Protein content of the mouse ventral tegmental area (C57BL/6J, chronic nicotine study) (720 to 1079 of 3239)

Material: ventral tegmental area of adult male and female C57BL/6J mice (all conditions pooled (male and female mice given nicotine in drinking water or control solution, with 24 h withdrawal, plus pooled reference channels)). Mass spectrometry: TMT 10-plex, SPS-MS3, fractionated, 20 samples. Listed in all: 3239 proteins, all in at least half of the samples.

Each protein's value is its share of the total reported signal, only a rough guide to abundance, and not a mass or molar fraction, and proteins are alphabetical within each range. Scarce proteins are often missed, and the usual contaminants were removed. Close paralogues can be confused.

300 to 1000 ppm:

| gene | accession |
| --- | --- |
| Adam23 | Q9R1V7 |
| Capn2 | O08529 |
| Cdk5 | P49615 |
| Cep170 | Q6A065 |
| Cnrip1 | Q5M8N0 |
| Csde1 | Q91W50 |
| Fdps | Q920E5 |
| Gmps | Q3THK7 |
| Gpm6a | P35802 |
| Hcn2 | O88703 |
| Hdgf | P51859 |
| Hnrnpul2 | Q00PI9 |
| L1cam | P11627 |
| Mapre2 | Q8R001 |
| Matr3 | Q8K310 |
| Myh14 | Q6URW6 |
| Naxe | Q8K4Z3 |
| Pacs1 | Q8K212 |
| Pcbp2 | Q61990 |
| Pgp | Q8CHP8 |
| Ppp1cb | P62141 |
| Prnp | P04925 |
| Rap1gap | A2ALS5 |
| Rpl4 | Q9D8E6 |
| Sgip1 | Q8VD37 |
| Thop1 | Q8C1A5 |
| Tst | P52196 |
| Uchl3/Uchl4 | Q9JKB1 |
| Wdr37 | Q8CBE3 |

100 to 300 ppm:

| symbol | protein id |
| --- | --- |
| Abi1 | Q8CBW3 |
| Ablim2 | Q8BL65 |
| Acaca | Q5SWU9 |
| Acadm | P45952 |
| Acadsb | Q9DBL1 |
| Aco1 | P28271 |
| Acot9/Acot10 | Q9R0X4 |
| Actn1 | Q7TPR4 |
| Actr1b | Q8R5C5 |
| Add3 | Q9QYB5 |
| Adk | P55264 |
| Agk | Q9ESW4 |
| Ahcyl2 | Q68FL4 |
| Ahsa1 | Q8BK64 |
| Aifm1 | Q9Z0X1 |
| Akr1b7 | P21300 |
| Alg2 | Q9DBE8 |
| Ampd2 | Q9DBT5 |
| Anp32a | O35381 |
| Ap2s1 | P62743 |
| Apoe | P08226 |
| Apoo | Q9DCZ4 |
| App | P12023 |
| Arfgap1 | Q9EPJ9 |
| Arfgef1 | G3X9K3 |
| Arhgap44 | Q5SSM3 |
| Arl8a | Q8VEH3 |
| Arpc1a | Q9R0Q6 |
| Arpc3 | Q9JM76 |
| Arpc4 | P59999 |
| Asl | Q91YI0 |
| Asns | Q61024 |
| Aspa | Q8R3P0 |
| Atad1 | Q9D5T0 |
| Baiap2 | Q8BKX1 |
| Bcat1 | P24288 |
| Blmh | Q8R016 |
| Bphl | Q8R164 |
| Braf/Raf1 | P28028 |
| Cacna2d2 | Q6PHS9 |
| Cacybp | Q9CXW3 |
| Cadm1 | Q8R5M8 |
| Cadm2 | Q8BLQ9 |
| Cadm4 | Q8R464 |
| Camkv | Q3UHL1 |
| Capza2 | P47754 |
| Cask | O70589 |
| Cfl2 | P45591 |
| Chchd6 | Q91VN4 |
| Cit | P49025 |
| Clasp1 | Q80TV8 |
| Clic4 | Q9QYB1 |
| Clu | Q06890 |
| Clybl | Q8R4N0 |
| Cmas | Q99KK2 |
| Cndp2 | Q9D1A2 |
| Cops5 | O35864 |
| Cops6 | O88545 |
| Coq9 | Q8K1Z0 |
| Coro1b | Q9WUM3 |
| Coro2b | Q8BH44 |
| Cox6c | Q9CPQ1 |
| Cox7a2 | P48771 |
| Cox7c | P17665 |
| Cpe | Q00493 |
| Cpne6 | Q9Z140 |
| Crkl | P47941 |
| Csnk2a1 | Q60737 |
| Cul2 | Q9D4H8 |
| Cyb5r3 | Q9DCN2 |
| Daam2 | Q80U19 |
| Dbnl | Q62418 |
| Dctn3 | Q9Z0Y1 |
| Ddah2 | Q99LD8 |
| Ddx17 | Q501J6 |
| Dhrs1 | Q99L04 |
| Dnaja2 | Q9QYJ0 |
| Dnajb2 | Q9QYI5 |
| Dnajb4 | Q9D832 |
| Dpp10 | Q6NXK7 |
| Dync1li2 | Q6PDL0 |
| Ehd1 | Q9WVK4 |
| Ehd3 | Q9QXY6 |
| Eif2s3x/Eif2s3y | Q9Z0N1 |
| Eif3a | P23116 |
| Eif3b | Q8JZQ9 |
| Eif4g1 | Q6NZJ6 |
| Eif5a | P63242 |
| Elavl2 | Q60899 |
| Elob | P62869 |
| Eloc | P83940 |
| Eml1 | Q05BC3 |
| Eml2 | Q7TNG5 |
| Ensa | P60840 |
| Eps15l1 | Q60902 |
| Erc2 | Q6PH08 |
| Erlin2 | Q8BFZ9 |
| Fabp3 | P11404 |
| Fam177a1 | Q8BR63 |
| Fbxo2 | Q80UW2 |
| Fech | P22315 |
| Fermt2 | Q8CIB5 |
| Fkbp1a | P26883 |
| Fkbp2 | P45878 |
| Flot1 | O08917 |
| Fsd1 | Q7TPM6 |
| Fus | P56959 |
| G3bp2 | P97379 |
| Gabarapl2 | P60521 |
| Gart | Q64737 |
| Gdap1l1 | Q8VE33 |
| Glg1 | Q61543 |
| Glo1 | Q9CPU0 |
| Gmfb | Q9CQI3 |
| Gnai1 | B2RSH2 |
| Gnb5 | P62881 |
| Gng3 | P63216 |
| Gnl1 | P36916 |
| Gpm6b | P35803 |
| Gria2 | P23819 |
| Grpel1 | Q99LP6 |
| Gsta4 | P24472 |
| Gucy1b1 | O54865 |
| H1-4 | P43274 |
| Hap1 | O35668 |
| Hapln1 | Q9QUP5 |
| Hars1 | Q61035 |
| Hepacam | Q640R3 |
| Hgs | Q99LI8 |
| Hibch | Q8QZS1 |
| Hint2 | Q9D0S9 |
| Hmox2 | O70252 |
| Hnrnpa1 | P49312 |
| Hnrnpa3 | Q8BG05 |
| Hnrnpc | Q9Z204 |
| Hnrnph1 | O35737 |
| Hnrnpm | Q9D0E1 |
| Hpcal1 | P62748 |
| Hsd17b10 | O08756 |
| Hspa2 | P17156 |
| Igsf8 | Q8R366 |
| Inpp4a | Q9EPW0 |
| Kars1 | Q99MN1 |
| Kcna2 | P63141 |
| Khdrbs1 | Q60749 |
| Khsrp | Q3U0V1 |
| Kiaa0513 | Q8R0A7 |
| Lgi3 | Q8K406 |
| Ly6h | Q9WUC3 |
| Lypla2 | Q9WTL7 |
| Map1lc3a | Q91VR7 |
| Map7d1 | A2AJI0 |
| Mapk10 | Q61831 |
| Mapk8ip3 | Q9ESN9 |
| Mapre1 | Q61166 |
| Mat2a | Q3THS6 |
| Me1 | P06801 |
| Mecp2 | Q9Z2D6 |
| Mfn2 | Q80U63 |
| Mmut | P16332 |
| Mobp | Q9D2P8 |
| Mthfd1l | Q3V3R1 |
| Mtx2 | O88441 |
| Nampt | Q99KQ4 |
| Nap1l5 | Q9JJF0 |
| Ndrg3 | Q9QYF9 |
| Ndufa2 | Q9CQ75 |
| Ndufa5 | Q9CPP6 |
| Ndufab1 | Q9CR21 |
| Ndufb11 | O09111 |
| Ndufb9 | Q9CQJ8 |
| Ndufs5 | Q99LY9 |
| Nf1 | Q04690 |
| Nherf1 | P70441 |
| Nipsnap1 | O55125 |
| Nmral1 | Q8K2T1 |
| Nono | Q99K48 |
| Npm1 | Q61937 |
| Nrcam | Q810U4 |
| Nrxn1 | Q9CS84 |
| Nrxn3 | Q6P9K9 |
| Nsfl1c | Q9CZ44 |
| Oat | P29758 |
| Padi2 | Q08642 |
| Pafah1b3 | Q61205 |
| Paics | Q9DCL9 |
| Pcca | Q91ZA3 |
| Pccb | Q99MN9 |
| Pcp4 | P63054 |
| Pcyt2 | Q922E4 |
| Pdap1 | Q3UHX2 |
| Pdcd5 | P56812 |
| Pde1b | Q01065 |
| Pde2a | Q922S4 |
| Pea15 | Q62048 |
| Pex5l | Q8C437 |
| Pfdn2 | O70591 |
| Pfkl | P12382 |
| Phyhip | Q8K0S0 |
| Pip4k2b | Q80XI4 |
| Pip5k1c | O70161 |
| Plpbp | Q9Z2Y8 |
| Plpp3 | Q99JY8 |
| Por | P37040 |
| Ppa2 | Q91VM9 |
| Ppfia3 | P60469 |
| Ppib | P24369 |
| Ppm1a | P49443 |
| Ppme1 | Q8BVQ5 |
| Ppp2r2a | Q6P1F6 |
| Ppp2r5e | Q61151 |
| Ppp3r1 | Q63810 |
| Prep | Q9QUR6 |
| Prkaca | P05132 |
| Prkar1a | Q9DBC7 |
| Prkcg | P63318 |
| Prmt1 | Q9JIF0 |
| Prune1 | Q8BIW1 |
| Psd3 | Q2PFD7 |
| Psma3 | O70435 |
| Psma4 | Q9R1P0 |
| Psmb1 | O09061 |
| Psmb5 | O55234 |
| Psmb6 | Q60692 |
| Psmc4 | P54775 |
| Psmd6 | Q99JI4 |
| Ptges3 | Q9R0Q7 |
| Purb | O35295 |
| Pzp | Q61838 |
| Rab10 | P61027 |
| Rab21 | P35282 |
| Rab3gap1 | Q80UJ7 |
| Rab3gap2 | Q8BMG7 |
| Rabep1 | O35551 |
| Rad23b | P54728 |
| Ranbp1 | P34022 |
| Rars1 | Q9D0I9 |
| Rbmxl1/Rbmx | Q91VM5 |
| Rcn2 | Q8BP92 |
| Rgs6 | Q9Z2H2 |
| Rida | P52760 |
| Rnpep | Q8VCT3 |
| Rogdi | Q3TDK6 |
| Rpl10/Rpl10l | Q6ZWV3 |
| Rpl10a | P53026 |
| Rpl13 | P47963 |
| Rpl17 | Q9CPR4 |
| Rpl18a | P62717 |
| Rpl23a | P62751 |
| Rpl24 | Q8BP67 |
| Rpl3 | P27659 |
| Rpl34 | Q9D1R9 |
| Rpl35a | O55142 |
| Rpl5 | P47962 |
| Rpl6 | P47911 |
| Rpl7 | P14148 |
| Rpl9 | P51410 |
| Rplp2 | P99027 |
| Rps12 | P63323 |
| Rps13 | P62301 |
| Rps16 | P14131 |
| Rps17 | P63276 |
| Rps6 | P62754 |
| Rps9 | Q6ZWN5 |
| Rpsa | P14206 |
| Rras2 | P62071 |
| RTRAF | Q9CQE8 |
| S100a13 | P97352 |
| Scamp1 | Q8K021 |
| Scamp5 | Q9JKD3 |
| Sccpdh | Q8R127 |
| Scn1a | A2APX8 |
| Scp2 | P32020 |
| Sec22b | O08547 |
| Septin8 | Q8CHH9 |
| Septin9 | Q80UG5 |
| Serbp1 | Q9CY58 |
| Sgta | Q8BJU0 |
| Slc16a1 | P53986 |
| Slc44a1 | Q6X893 |
| Slc6a9 | P28571 |
| Slc8a1 | P70414 |
| Snd1 | Q78PY7 |
| Snx1 | Q9WV80 |
| Snx12 | O70493 |
| Snx6 | Q6P8X1 |
| Sparcl1 | P70663 |
| Sptb | P15508 |
| Src | P05480 |
| Srgap3 | Q812A2 |
| Ssb | P32067 |
| Stk39 | Q9Z1W9 |
| Stoml2 | Q99JB2 |
| Stx1a | O35526 |
| Suclg2 | Q9Z2I8 |
| Sult4a1 | P63046 |
| Sv2b | Q8BG39 |
| Tardbp | Q921F2 |
| Tbc1d24 | Q3UUG6 |
| Tecr | Q9CY27 |
| Timm13 | P62075 |
| Timm44 | O35857 |
| Timm9 | Q9WV98 |
| Tjp1 | P39447 |
| Tjp2 | Q9Z0U1 |
| Tmem65 | Q4VAE3 |
| Tmsb10 | Q6ZWY8 |
| Tmsb4x | P20065 |
| Tmx2 | Q9D710 |
| Tollip | Q9QZ06 |
| Tpm1 | P58771 |
| Tpm4 | Q6IRU2 |
| Tpt1 | P63028 |
| Trap1 | Q9CQN1 |
| Trim2 | Q9ESN6 |
| Tspan2 | Q922J6 |
| Ttc7b | E9Q6P5 |
| Txnrd1 | Q9JMH6 |
| Ube2d2/Ube2d3/Ube2d2b | P62838 |
| Ube2l3 | P68037 |
| Ubfd1 | Q78JW9 |
| Uggt1 | Q6P5E4 |
| Uqcr10 | Q8R1I1 |
| Uqcrh | P99028 |
| Uso1 | Q9Z1Z0 |
| Usp14 | Q9JMA1 |
| Vamp1 | Q62442 |
| Vars1 | Q9Z1Q9 |
| Vcan | Q62059 |
| Vim | P20152 |
| Zc2hc1a | Q8BJH1 |